## Oaf, Out at first protein homolog, Rattus norvegicus

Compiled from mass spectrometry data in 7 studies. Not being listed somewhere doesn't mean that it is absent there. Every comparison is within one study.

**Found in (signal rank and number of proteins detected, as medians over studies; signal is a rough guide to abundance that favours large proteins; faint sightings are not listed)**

- urine [#500 of 1900 (1 study)]
- cerebrospinal fluid [#680 of 990 (1 study)]

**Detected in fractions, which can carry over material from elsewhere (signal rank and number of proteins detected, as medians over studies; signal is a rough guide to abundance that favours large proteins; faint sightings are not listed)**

- C6 cells, culture medium [#120 of 630 (1 study)]

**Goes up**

- angiotumoroid (tumor cells plus microvascular fragments) vs microvascular fragment spheroid [angiotumoroids of primary rat breast tumor cells co-cultured with adipose-derived microvascular fragments in low-attachment culture vs spheroids of rat adipose-derived microvascular fragments grown in low-attachment culture]: 2.1× (n=4)
- 3D spheroid culture vs 2D monolayer culture [primary cells from DMBA-induced mammary tumours of female Wistar rats, expanded in culture]: 1.8× (n=5)

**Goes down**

- 1 day of differentiation vs undifferentiated myoblasts [membrane-enriched fraction of rat L6 myoblast cell line differentiated into myotubes]: 1.5× (n=3)
- 3 days of differentiation vs undifferentiated myoblasts [membrane-enriched fraction of rat L6 myoblast cell line differentiated into myotubes]: 2.3× (n=3)
- 7-day myotubes vs undifferentiated myoblasts [membrane-enriched fraction of rat L6 myoblast cell line differentiated into myotubes]: 2.6× (n=3)
- iE-DAP with CDX vs iE-DAP alone [rat alveolar macrophage NR8383 cells]: 2.4× (n=4)